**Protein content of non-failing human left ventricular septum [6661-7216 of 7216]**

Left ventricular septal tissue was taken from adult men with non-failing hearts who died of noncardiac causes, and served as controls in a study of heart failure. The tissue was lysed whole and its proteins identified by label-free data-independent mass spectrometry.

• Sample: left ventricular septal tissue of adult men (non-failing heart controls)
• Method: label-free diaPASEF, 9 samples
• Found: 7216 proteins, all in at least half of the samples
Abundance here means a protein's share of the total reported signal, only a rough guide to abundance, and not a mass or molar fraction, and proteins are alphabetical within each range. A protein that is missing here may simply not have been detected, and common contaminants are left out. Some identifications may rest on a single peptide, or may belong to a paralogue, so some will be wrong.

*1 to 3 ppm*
Symbol,Protein
AATF,Protein AATF
ABHD18,Protein ABHD18
ABHD4,(Lyso)-N-acylphosphatidylethanolamine lipase
ACR,Acrosin
AFG2B,ATPase family gene 2 protein homolog B
AGAP3,"Arf-GAP with GTPase, ANK repeat and PH domain-containing protein 3"
AHCYL2,Adenosylhomocysteinase 3
AHR,Aryl hydrocarbon receptor
AMFR,E3 ubiquitin-protein ligase AMFR
AMPD3,AMP deaminase 3
ANAPC1,Anaphase-promoting complex subunit 1
ANKHD1,Ankyrin repeat and KH domain-containing protein 1
ANTKMT,Adenine nucleotide translocase lysine N-methyltransferase
AOX1,Aldehyde oxidase
AP5B1,AP-5 complex subunit beta-1
AP5Z1,AP-5 complex subunit zeta-1
APAF1,Apoptotic protease-activating factor 1
APBB1IP,Amyloid beta A4 precursor protein-binding family B member 1-interacting protein
APC,Adenomatous polyposis coli protein
AQR,RNA helicase aquarius
ARHGAP18,Rho GTPase-activating protein 18
ARHGAP21,Rho GTPase-activating protein 21
ARHGAP6,Rho GTPase-activating protein 6
ARHGEF4,Rho guanine nucleotide exchange factor 4
ARHGEF9,Rho guanine nucleotide exchange factor 9
ARID4A,AT-rich interactive domain-containing protein 4A
ARK2N,Protein ARK2N
ARMH3,Armadillo-like helical domain-containing protein 3
ART4,Ecto-ADP-ribosyltransferase 4
ASAP1,"Arf-GAP with SH3 domain, ANK repeat and PH domain-containing protein 1"
ASAP2,"Arf-GAP with SH3 domain, ANK repeat and PH domain-containing protein 2"
ASB14,Ankyrin repeat and SOCS box protein 14
ASB15,Ankyrin repeat and SOCS box protein 15
ASCC2,Activating signal cointegrator 1 complex subunit 2
ASRGL1,Isoaspartyl peptidase/L-asparaginase
ATL1,Atlastin-1
ATM,Serine-protein kinase ATM
ATP11B,Phospholipid-transporting ATPase IF
ATP1B2,Sodium/potassium-transporting ATPase subunit beta-2
ATP6V1E2,V-type proton ATPase subunit E 2
ATP6V1G2,V-type proton ATPase subunit G 2
AVL9,Late secretory pathway protein AVL9 homolog
AXL,Tyrosine-protein kinase receptor UFO
BBS1,BBSome complex member BBS1
BLOC1S4,Biogenesis of lysosome-related organelles complex 1 subunit 4
BLOC1S6,Biogenesis of lysosome-related organelles complex 1 subunit 6
BMS1,Ribosome biogenesis protein BMS1 homolog
BPI,Bactericidal permeability-increasing protein
BRAP,BRCA1-associated protein
BRAT1,Integrator complex assembly factor BRAT1
BRD3,Bromodomain-containing protein 3
BRD9,Bromodomain-containing protein 9
BTBD9,BTB/POZ domain-containing protein 9
BYSL,Bystin
C11orf98,Uncharacterized protein C11orf98
C2CD2,C2 domain-containing protein 2
C2CD2L,Phospholipid transfer protein C2CD2L
C4BPB,C4b-binding protein beta chain
C5orf63,Glutaredoxin-like protein C5orf63
CAAP1,Caspase activity and apoptosis inhibitor 1
CACNA2D2,Voltage-dependent calcium channel subunit alpha-2/delta-2
CADM3,Cell adhesion molecule 3
CAMSAP2,Calmodulin-regulated spectrin-associated protein 2
CAPRIN2,Caprin-2
CARMIL1,F-actin-uncapping protein LRRC16A
CCDC32,Coiled-coil domain-containing protein 32
CCL14,C-C motif chemokine 14
CD163L1,Scavenger receptor cysteine-rich type 1 protein M160
CDH1,Cadherin-1
CDKN2AIP,CDKN2A-interacting protein
CDKN2AIPNL,CDKN2AIP N-terminal-like protein
CEBPZ,CCAAT/enhancer-binding protein zeta
CFAP36,Cilia- and flagella-associated protein 36
CFAP418,Cilia- and flagella-associated protein 418
CFHR4,Complement factor H-related protein 4
CFLAR,CASP8 and FADD-like apoptosis regulator
CHD5,Chromodomain-helicase-DNA-binding protein 5
CHGB,Secretogranin-1
CHURC1,Protein Churchill
CIC,Protein capicua homolog
CNEP1R1,Nuclear envelope phosphatase-regulatory subunit 1
CNK3/IPCEF1,CNK3/IPCEF1 fusion protein
CNNM3,Metal transporter CNNM3
CNST,Consortin
COIL,Coilin
COLEC11,Collectin-11
COMP,Cartilage oligomeric matrix protein
COQ8B,"Atypical kinase COQ8B, mitochondrial"
CPAP,Centrosomal P4.1-associated protein
CPE,Carboxypeptidase E
CPEB3,Cytoplasmic polyadenylation element-binding protein 3
CPED1,Cadherin-like and PC-esterase domain-containing protein 1
CPS1,"Carbamoyl-phosphate synthase [ammonia], mitochondrial"
CROT,Peroxisomal carnitine O-octanoyltransferase
CRTAC1,Cartilage acidic protein 1
CRYBG3,Very large A-kinase anchor protein
CSGALNACT1,Chondroitin sulfate N-acetylgalactosaminyltransferase 1
CSNK1G2,Casein kinase I isoform gamma-2
CTR9,RNA polymerase-associated protein CTR9 homolog
CUEDC1,CUE domain-containing protein 1
CYP1B1,Cytochrome P450 1B1
CYP7B1,Cytochrome P450 7B1
DAAM2,Disheveled-associated activator of morphogenesis 2
DAGLB,Diacylglycerol lipase-beta
DCAF1,DDB1- and CUL4-associated factor 1
DCAF5,DDB1- and CUL4-associated factor 5
DCP1A,mRNA-decapping enzyme 1A
DDX25,ATP-dependent RNA helicase DDX25
DDX56,Probable ATP-dependent RNA helicase DDX56
DDX59,Probable ATP-dependent RNA helicase DDX59
DENND5B,DENN domain-containing protein 5B
DENND6A,Protein DENND6A
DLG2,Disks large homolog 2
DNA2,DNA replication ATP-dependent helicase/nuclease DNA2
DNMBP,Dynamin-binding protein
DNTTIP2,Deoxynucleotidyltransferase terminal-interacting protein 2
DOCK11,Dedicator of cytokinesis protein 11
DOCK2,Dedicator of cytokinesis protein 2
DTX3,Probable E3 ubiquitin-protein ligase DTX3
DVL1,Segment polarity protein dishevelled homolog DVL-1
DVL2,Segment polarity protein dishevelled homolog DVL-2
EDC3,Enhancer of mRNA-decapping protein 3
EGFL7,Epidermal growth factor-like protein 7
EHBP1,EH domain-binding protein 1
ELOVL1,Very long chain fatty acid elongase 1
EMP3,Epithelial membrane protein 3
EPB41L4A,Band 4.1-like protein 4A
EPHA4,Ephrin type-A receptor 4
EPPK1,Epiplakin
ERBB2,Receptor tyrosine-protein kinase erbB-2
ERCC1,DNA excision repair protein ERCC-1
ERCC3,General transcription and DNA repair factor IIH helicase/translocase subunit XPB
ESF1,ESF1 homolog
EYA4,Protein phosphatase EYA4
FABP1,"Fatty acid-binding protein, liver"
FADD,FAS-associated death domain protein
FAM118A,Protein FAM118A
FAM168A,Protein FAM168A
FAM171A1,Protein FAM171A1
FAM91A1,Protein FAM91A1
FAP,Prolyl endopeptidase FAP
FBXL18,F-box/LRR-repeat protein 18
FBXO44,F-box only protein 44
FCGR3B,Low affinity immunoglobulin gamma Fc region receptor III-B
FEN1,Flap endonuclease 1
FGD5,"FYVE, RhoGEF and PH domain-containing protein 5"
FGL1,Fibrinogen-like protein 1
FHIP1B,FHF complex subunit HOOK-interacting protein 1B
FLYWCH1,FLYWCH-type zinc finger-containing protein 1
FMNL1,Formin-like protein 1
FMO2,Flavin-containing monooxygenase 2
FNDC1,Fibronectin type III domain-containing protein 1
FNDC3A,Fibronectin type-III domain-containing protein 3A
FRZB,Secreted frizzled-related protein 3
FTSJ1,tRNA (cytidine(32)/guanosine(34)-2'-O)-methyltransferase
G0S2,G0/G1 switch protein 2
GATAD1,GATA zinc finger domain-containing protein 1
GBP7,Guanylate-binding protein 7
GCHFR,GTP cyclohydrolase 1 feedback regulatory protein
GEMIN2,Gem-associated protein 2
GEMIN8,Gem-associated protein 8
GIGYF1,GRB10-interacting GYF protein 1
GINS1,DNA replication complex GINS protein PSF1
GJA5,Gap junction alpha-5 protein
GPALPP1,GPALPP motifs-containing protein 1
GPATCH11,G patch domain-containing protein 11
GPC6,Glypican-6
GPR155,Lysosomal cholesterol signaling protein
GPX7,Glutathione peroxidase 7
GRB10,Growth factor receptor-bound protein 10
GSTM5,Glutathione S-transferase Mu 5
GTDC1,tRNA-queuosine alpha-mannosyltransferase
GTF2E1,General transcription factor IIE subunit 1
GTF3C6,General transcription factor 3C polypeptide 6
GUSB,Beta-glucuronidase
GXYLT1,Glucoside xylosyltransferase 1
HAGHL,Hydroxyacylglutathione hydrolase-like protein
HBQ1,Hemoglobin subunit theta-1
HEATR1,HEAT repeat-containing protein 1
HEATR5B,HEAT repeat-containing protein 5B
HEPH,Hephaestin
HGFAC,Hepatocyte growth factor activator serine protease
HGSNAT,Heparan-alpha-glucosaminide N-acetyltransferase
HLA-DMB,"HLA class II histocompatibility antigen, DM beta chain"
HMGN5,High mobility group nucleosome-binding domain-containing protein 5
HOOK1,Protein Hook homolog 1
HS2ST1,Heparan sulfate 2-O-sulfotransferase 1
HSP90AA4P,Putative heat shock protein HSP 90-alpha A4
IFT122,Intraflagellar transport protein 122 homolog
IGHV1-69-2,Immunoglobulin heavy variable 1-69-2
IGHV3-74,Immunoglobulin heavy variable 3-74
IGHV4-30-2,Immunoglobulin heavy variable 4-30-2
IGHV5-10-1,Immunoglobulin heavy variable 5-10-1
IGKV1-37/IGKV1D-37,Probable non-functional immunoglobulinn kappa variable 1-37
IGKV1D-16,Immunoglobulin kappa variable 1D-16
IGLV1-36,Immunoglobulin lambda variable 1-36
IGSF3,Immunoglobulin superfamily member 3
IKBIP,Inhibitor of nuclear factor kappa-B kinase-interacting protein
INTS10,Integrator complex subunit 10
INTS4,Integrator complex subunit 4
INTS6,Integrator complex subunit 6
IPP,Actin-binding protein IPP
IRAG1,"Inositol 1,4,5-triphosphate receptor associated 1"
IREB2,Iron-responsive element-binding protein 2
IRF2,Interferon regulatory factor 2
IRF9,Interferon regulatory factor 9
ITPKB,Inositol-trisphosphate 3-kinase B
KATNAL1,Katanin p60 ATPase-containing subunit A-like 1
KBTBD2,Kelch repeat and BTB domain-containing protein 2
KCND2/KCND3,A-type voltage-gated potassium channel KCND2
KCTD13,BTB/POZ domain-containing adapter for CUL3-mediated RhoA degradation protein 1
KCTD18,BTB/POZ domain-containing protein KCTD18
KDM1B,Lysine-specific histone demethylase 2
KIAA1671,Uncharacterized protein KIAA1671
KRI1,Protein KRI1 homolog
KXD1,KxDL motif-containing protein 1
LARP1B,La-related protein 1B
LEO1,RNA polymerase-associated protein LEO1
LEPROTL1,Leptin receptor overlapping transcript-like 1
LOX,Protein-lysine 6-oxidase
LOXL3,Lysyl oxidase homolog 3
LPXN,Leupaxin
LRCH4,Leucine-rich repeat and calponin homology domain-containing protein 4
LRRC1,Leucine-rich repeat-containing protein 1
LRRC28,Leucine-rich repeat-containing protein 28
LRWD1,Leucine-rich repeat and WD repeat-containing protein 1
MAP3K4,Mitogen-activated protein kinase kinase kinase 4
MB21D2,Nucleotidyltransferase MB21D2
MDN1,Midasin
MED1,Mediator of RNA polymerase II transcription subunit 1
MED12,Mediator of RNA polymerase II transcription subunit 12
MED23,Mediator of RNA polymerase II transcription subunit 23
MED24,Mediator of RNA polymerase II transcription subunit 24
MED29,Mediator of RNA polymerase II transcription subunit 29
MEN1,Menin
METRNL,Meteorin-like protein
MGAT2,"Alpha-1,6-mannosyl-glycoprotein 2-beta-N-acetylglucosaminyltransferase"
MGAT5,"Alpha-1,6-mannosylglycoprotein 6-beta-N-acetylglucosaminyltransferase A"
MID1,E3 ubiquitin-protein ligase Midline-1
MON1B,Vacuolar fusion protein MON1 homolog B
MORC2,ATPase MORC2
MPEG1,Macrophage-expressed gene 1 protein
MPHOSPH8,M-phase phosphoprotein 8
MRM2,"rRNA methyltransferase 2, mitochondrial"
MRPL33,Large ribosomal subunit protein bL33m
MRTFB,Myocardin-related transcription factor B
MT1X,Metallothionein-1X
MTERF3,"Transcription termination factor 3, mitochondrial"
MTERF4,"Transcription termination factor 4, mitochondrial"
MTG2,Mitochondrial ribosome-associated GTPase 2
MUC5AC,Mucin-5AC
MYD88,Myeloid differentiation primary response protein MyD88
MYL1,"Myosin light chain 1/3, skeletal muscle isoform"
MYO5B,Unconventional myosin-Vb
NACA2,Nascent polypeptide-associated complex subunit alpha-2
NAP1L5,Nucleosome assembly protein 1-like 5
NBEAL1,Neurobeachin-like protein 1
NCF1B,Putative neutrophil cytosol factor 1B
NFKBIB,NF-kappa-B inhibitor beta
NFXL1,NF-X1-type zinc finger protein NFXL1
NHLRC1,E3 ubiquitin-protein ligase NHLRC1
NIPBL,Nipped-B-like protein
NLRP8,"NACHT, LRR and PYD domains-containing protein 8"
NOC3L,Nucleolar complex protein 3 homolog
NOLC1,Nucleolar and coiled-body phosphoprotein 1
NOP2,28S rRNA (cytosine(4447)-C(5))-methyltransferase
NOTCH2,Neurogenic locus notch homolog protein 2
NPL,N-acetylneuraminate lyase
NPPA,Natriuretic peptides A
NR3C1,Glucocorticoid receptor
NRCAM,Neuronal cell adhesion molecule
NTHL1,Endonuclease III-like protein 1
NUDT1,Oxidized purine nucleoside triphosphate hydrolase
OAS1,2'-5'-oligoadenylate synthase 1
OLFML2A,Olfactomedin-like protein 2A
ORC3,Origin recognition complex subunit 3
ORMDL3,ORM1-like protein 3
OSCP1,Protein OSCP1
P2RX4,P2X purinoceptor 4
P3H3,Prolyl 3-hydroxylase 3
PAG1,Phosphoprotein associated with glycosphingolipid-enriched microdomains 1
PAIP2B,Polyadenylate-binding protein-interacting protein 2B
PARP10,Protein mono-ADP-ribosyltransferase PARP10
PDCD11,Protein RRP5 homolog
PDE5A,"cGMP-specific 3',5'-cyclic phosphodiesterase"
PDZD8,PDZ domain-containing protein 8
PEX26,Peroxisome assembly protein 26
PF4,Platelet factor 4
PGAP1,GPI inositol-deacylase
PGAP4,GPI-N-acetylgalactosamine transferase PGAP4
PHC2,Polyhomeotic-like protein 2
PHIP,PH-interacting protein
PID1,"PTB-containing, cubilin and LRP1-interacting protein"
PIEZO1,Piezo-type mechanosensitive ion channel component 1
PIK3R2,Phosphatidylinositol 3-kinase regulatory subunit beta
PITPNM2,Membrane-associated phosphatidylinositol transfer protein 2
PJA2,E3 ubiquitin-protein ligase Praja-2
PLA2G4A,Cytosolic phospholipase A2
PLA2G6,85/88 kDa calcium-independent phospholipase A2
PLCE1,"1-phosphatidylinositol 4,5-bisphosphate phosphodiesterase epsilon-1"
PLD2,Phospholipase D2
PLEKHM1,Pleckstrin homology domain-containing family M member 1
PNO1,RNA-binding protein PNO1
POLM,DNA-directed DNA/RNA polymerase mu
POLR1D,DNA-directed RNA polymerases I and III subunit RPAC2
POLR3A,DNA-directed RNA polymerase III subunit RPC1
POLRMT,"DNA-directed RNA polymerase, mitochondrial"
POMT2,Protein O-mannosyl-transferase 2
PPDPF,Pancreatic progenitor cell differentiation and proliferation factor
PPIL2,RING-type E3 ubiquitin-protein ligase PPIL2
PPIP5K1,Inositol hexakisphosphate and diphosphoinositol-pentakisphosphate kinase 1
PROM1,Prominin-1
PRPF39,Pre-mRNA-processing factor 39
PSD3,PH and SEC7 domain-containing protein 3
PSEN2,Presenilin-2
PTP4A1,Protein tyrosine phosphatase type IVA 1
PTPN6,Tyrosine-protein phosphatase non-receptor type 6
PTPRT,Receptor-type tyrosine-protein phosphatase T
PUM3,Pumilio homolog 3
PXK,PX domain-containing protein kinase-like protein
PYGO2,Pygopus homolog 2
PYROXD2,Pyridine nucleotide-disulfide oxidoreductase domain-containing protein 2
QPCT,Glutaminyl-peptide cyclotransferase
QSOX2,Sulfhydryl oxidase 2
RAVER1,Ribonucleoprotein PTB-binding 1
RB1CC1,RB1-inducible coiled-coil protein 1
RBFOX1,RNA binding protein fox-1 homolog 1
RCOR3,REST corepressor 3
RELL1,RELT-like protein 1
RERE,Arginine-glutamic acid dipeptide repeats protein
RETREG2,Reticulophagy regulator 2
RFC1,Replication factor C subunit 1
RFC3,Replication factor C subunit 3
RFFL,E3 ubiquitin-protein ligase rififylin
RGPD1/RGPD2,RANBP2-like and GRIP domain-containing protein 1
RHBDD2,Rhomboid domain-containing protein 2
RNASE2,Non-secretory ribonuclease
RNASE3,Eosinophil cationic protein
RNF150,RING finger protein 150
RNF34,E3 ubiquitin-protein ligase RNF34
RNF40,E3 ubiquitin-protein ligase BRE1B
RPP25,Ribonuclease P protein subunit p25
RPRD2,Regulation of nuclear pre-mRNA domain-containing protein 2
RPUSD3,Mitochondrial mRNA pseudouridine synthase RPUSD3
RRN3,RNA polymerase I-specific transcription initiation factor RRN3
RRP9,U3 small nucleolar RNA-interacting protein 2
RSF1,Remodeling and spacing factor 1
RSPRY1,RING finger and SPRY domain-containing protein 1
RTF2,Replication termination factor 2
SACS,Sacsin
SAMD4B,Protein Smaug homolog 2
SAV1,Protein salvador homolog 1
SBSPON,Somatomedin-B and thrombospondin type-1 domain-containing protein
SCARF1,Scavenger receptor class F member 1
SCN5A,Sodium channel protein type 5 subunit alpha
SDE2,Splicing regulator SDE2
SELL,L-selectin
SERPINE1,Plasminogen activator inhibitor 1
SESTD1,SEC14 domain and spectrin repeat-containing protein 1
SH2D3C,SH2 domain-containing protein 3C
SHTN1,Shootin-1
SLC11A2,Natural resistance-associated macrophage protein 2
SLC22A4,Solute carrier family 22 member 4
SLC25A29,Mitochondrial basic amino acids transporter
SLC29A2,Equilibrative nucleoside transporter 2
SLC35E1,Solute carrier family 35 member E1
SLX9,Ribosome biogenesis protein SLX9 homolog
SMAD3,Mothers against decapentaplegic homolog 3
SMG1,Serine/threonine-protein kinase SMG1
SMIM11,Small integral membrane protein 11
SMOC2,SPARC-related modular calcium-binding protein 2
SNUPN,Snurportin-1
SNX13,Sorting nexin-13
SNX14,Sorting nexin-14
SNX7,Sorting nexin-7
SOAT1,Sterol O-acyltransferase 1
SP1,Transcription factor Sp1
SP2,Transcription factor Sp2
SPECC1,Cytospin-B
SPIRE1,Protein spire homolog 1
SRCAP,Helicase SRCAP
SREK1,Splicing regulatory glutamine/lysine-rich protein 1
SSH1,Protein phosphatase Slingshot homolog 1
STRBP,Spermatid perinuclear RNA-binding protein
STXBP5,Syntaxin-binding protein 5
SUMF1,Formylglycine-generating enzyme
TAF10,Transcription initiation factor TFIID subunit 10
TAF6,Transcription initiation factor TFIID subunit 6
TANK,TRAF family member-associated NF-kappa-B activator
TBC1D25,TBC1 domain family member 25
TCAIM,"T-cell activation inhibitor, mitochondrial"
TCF12,Transcription factor 12
TDRD7,Tudor domain-containing protein 7
TEAD3,Transcriptional enhancer factor TEF-5
TEK,Angiopoietin-1 receptor
TFPI,Tissue factor pathway inhibitor
THAP11,THAP domain-containing protein 11
THSD7A,Thrombospondin type-1 domain-containing protein 7A
TMEM127,Transmembrane protein 127
TMEM259,Membralin
TMEM35B,Transmembrane protein 35B
TMF1,TATA element modulatory factor
TMPPE,Transmembrane protein with metallophosphoesterase domain
TNFAIP1,BTB/POZ domain-containing adapter for CUL3-mediated RhoA degradation protein 2
TOM1L1,TOM1-like protein 1
TOPORS,E3 ubiquitin-protein ligase Topors
TP53BP2,Apoptosis-stimulating of p53 protein 2
TRAF3,TNF receptor-associated factor 3
TRAF7,E3 ubiquitin-protein ligase TRAF7
TRIM22,E3 ubiquitin-protein ligase TRIM22
TRIM52,E3 ubiquitin-protein ligase TRIM52
TRIM56,E3 ubiquitin-protein ligase TRIM56
TRIM68,E3 ubiquitin-protein ligase TRIM68
TRMT6,tRNA (adenine(58)-N(1))-methyltransferase non-catalytic subunit TRM6
TRPV2,Transient receptor potential cation channel subfamily V member 2
TSPAN31,Tetraspanin-31
TSPYL4,Testis-specific Y-encoded-like protein 4
TTC28,Tetratricopeptide repeat protein 28
TTC33,Tetratricopeptide repeat protein 33
TUBE1,Tubulin epsilon chain
TUBGCP5,Gamma-tubulin complex component 5
TUBGCP6,Gamma-tubulin complex component 6
TVP23B,Golgi apparatus membrane protein TVP23 homolog B
TXNRD3,Thioredoxin reductase 3
TYW1B/TYW1,S-adenosyl-L-methionine-dependent tRNA 4-demethylwyosine synthase TYW1B
UBE2L6,Ubiquitin/ISG15-conjugating enzyme E2 L6
UCK2,Uridine-cytidine kinase 2
ULK4,Serine/threonine-protein kinase ULK4
UNC93B1,Protein unc-93 homolog B1
UNK,RING finger protein unkempt homolog
USP16,Ubiquitin carboxyl-terminal hydrolase 16
USP33,Ubiquitin carboxyl-terminal hydrolase 33
USP38,Ubiquitin carboxyl-terminal hydrolase 38
USP48,Ubiquitin carboxyl-terminal hydrolase 48
USP9Y,Ubiquitin carboxyl-terminal hydrolase 9Y
VANGL1,Vang-like protein 1
VCAM1,Vascular cell adhesion protein 1
VNN1,Pantetheinase
WAC,WW domain-containing adapter protein with coiled-coil
WBP4,WW domain-binding protein 4
WDR24,GATOR2 complex protein WDR24
WDR3,WD repeat-containing protein 3
WDR62,WD repeat-containing protein 62
WDR70,WD repeat-containing protein 70
WTIP,Wilms tumor protein 1-interacting protein
YOD1,Ubiquitin thioesterase OTU1
YTHDC1,YTH domain-containing protein 1
ZBTB47,Zinc finger and BTB domain-containing protein 47
ZC3H11A,Zinc finger CCCH domain-containing protein 11A
ZC3H18,Zinc finger CCCH domain-containing protein 18
ZDHHC3,Palmitoyltransferase ZDHHC3
ZDHHC4,Palmitoyltransferase ZDHHC4
ZEB1,Zinc finger E-box-binding homeobox 1
ZFAND5,AN1-type zinc finger protein 5
ZHX3,Zinc fingers and homeoboxes protein 3
ZMYM2,Zinc finger MYM-type protein 2
ZMYND8,MYND-type zinc finger-containing chromatin reader ZMYND8
ZNF24,Zinc finger protein 24
ZNF384,Zinc finger protein 384
ZNF717,Zinc finger protein 717
ZNF787,Zinc finger protein 787
ZNFX1,NFX1-type zinc finger-containing protein 1
ZNG1B/ZNG1A,Zinc-regulated GTPase metalloprotein activator 1B
ZSWIM8,Zinc finger SWIM domain-containing protein 8

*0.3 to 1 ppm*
Symbol,Protein name
ABCA13,ATP-binding cassette sub-family A member 13
ABCC12,ATP-binding cassette sub-family C member 12
ANKRD10,Ankyrin repeat domain-containing protein 10
ANKRD9,Ankyrin repeat domain-containing protein 9
AP3B2,AP-3 complex subunit beta-2
ATG101,Autophagy-related protein 101
BARGIN,Bargin
BCL2,Apoptosis regulator Bcl-2
BIN2,Bridging integrator 2
BLTP2,Bridge-like lipid transfer protein family member 2
C17orf75,Protein Njmu-R1
CASQ1,Calsequestrin-1
CBFA2T2,Protein CBFA2T2
CCDC126,Coiled-coil domain-containing protein 126
CD300LG,CMRF35-like molecule 9
CDC42SE2,CDC42 small effector protein 2
CHST7,Carbohydrate sulfotransferase 7
CNIH1,Protein cornichon homolog 1
CRABP2,Cellular retinoic acid-binding protein 2
CYB5R4,Cytochrome b5 reductase 4
DHX40,Probable ATP-dependent RNA helicase DHX40
DHX8,ATP-dependent RNA helicase DHX8
DLG5,Disks large homolog 5
DMXL2,DmX-like protein 2
DYRK2,Dual specificity tyrosine-phosphorylation-regulated kinase 2
ECSCR,Endothelial cell-specific chemotaxis regulator
FAIM,Fas apoptotic inhibitory molecule 1
FERRY3,Ferry endosomal RAB5 effector complex subunit 3
FOLR1,Folate receptor alpha
GEMIN4,Gem-associated protein 4
GPATCH8,G patch domain-containing protein 8
H3C15,Histone H3.2
HENMT1,Small RNA 2'-O-methyltransferase
HHIP,Hedgehog-interacting protein
IGLV6-57,Immunoglobulin lambda variable 6-57
INHBC,Inhibin beta C chain
INTS5,Integrator complex subunit 5
KCNS1,Delayed-rectifier potassium channel regulatory subunit KCNS1
KCTD16,BTB/POZ domain-containing protein KCTD16
MAN1A1,"Mannosyl-oligosaccharide 1,2-alpha-mannosidase IA"
MDK,Midkine
MORC4,MORC family CW-type zinc finger protein 4
NAF1,H/ACA ribonucleoprotein complex non-core subunit NAF1
NUP42,Nucleoporin NUP42
PANK1,Pantothenate kinase 1
PCDH9,Protocadherin-9
PEX10,Peroxisome biogenesis factor 10
PEX11A,Peroxisomal membrane protein 11A
PKD2,Polycystin-2
PLEKHB2,Pleckstrin homology domain-containing family B member 2
PRKCI,Protein kinase C iota type
PRKD2,Serine/threonine-protein kinase D2
PTGS2,Prostaglandin G/H synthase 2
RAI2,Retinoic acid-induced protein 2
RAMP2,Receptor activity-modifying protein 2
RIT1,GTP-binding protein Rit1
RNF141,RING finger protein 141
RNF5,E3 ubiquitin-protein ligase RNF5
RPAP2,Putative RNA polymerase II subunit B1 CTD phosphatase RPAP2
SCAF11,Protein SCAF11
SH3RF1,E3 ubiquitin-protein ligase SH3RF1
SH3RF3,E3 ubiquitin-protein ligase SH3RF3
SLIT2,Slit homolog 2 protein
SMUG1,Single-strand selective monofunctional uracil DNA glycosylase
SNAP47,Synaptosomal-associated protein 47
SSNA1,Microtubule nucleation factor SSNA1
SYF2,Pre-mRNA-splicing factor SYF2
TAF4,Transcription initiation factor TFIID subunit 4
TAMALIN,Protein TAMALIN
TNFAIP8L3,Tumor necrosis factor alpha-induced protein 8-like protein 3
TRMT61A,tRNA (adenine(58)-N(1))-methyltransferase catalytic subunit TRMT61A
TTYH3,Protein tweety homolog 3
UBE2D4,Ubiquitin-conjugating enzyme E2 D4
UBE2J1,Ubiquitin-conjugating enzyme E2 J1
USP49,Ubiquitin carboxyl-terminal hydrolase 49
ZMYND15,Zinc finger MYND domain-containing protein 15

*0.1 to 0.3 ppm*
Gene,Name
ANKMY1,Ankyrin repeat and MYND domain-containing protein 1
FADS1,Acyl-CoA (8-3)-desaturase
FADS2,Acyl-CoA 6-desaturase
INA,Alpha-internexin
KDM2B,Lysine-specific demethylase 2B
MYBPC2,"Myosin-binding protein C, fast-type"
PGR,Progesterone receptor
PRICKLE1,Prickle-like protein 1
RNF115,E3 ubiquitin-protein ligase RNF115
SLC66A2,Solute carrier family 66 member 2
TCTN3,Tectonic-3
TMEM176B,Transmembrane protein 176B
ZNF532,Zinc finger protein 532

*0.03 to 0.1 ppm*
Gene,Description
CERS4,Ceramide synthase 4
ECT2,Protein ECT2
EPHB1,Ephrin type-B receptor 1